== PPP4R3A Protein phosphatase 4 regulatory subunit 3A in Chlorocebus sabaeus ==

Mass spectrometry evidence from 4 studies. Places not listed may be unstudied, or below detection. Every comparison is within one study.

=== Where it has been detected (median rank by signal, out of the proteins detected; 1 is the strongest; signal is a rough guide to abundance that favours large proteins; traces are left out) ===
Vero E6 cells: #2000 of 5100 (2 studies, 1800 to 2300)
COS-7 cells: #2700 of 7900 (1 study)
Vero E6 cells (Chlorocebus sabaeus with Severe acute respiratory syndrome coronavirus 2): #2400 of 4400 (3 studies, 1900 to 2500)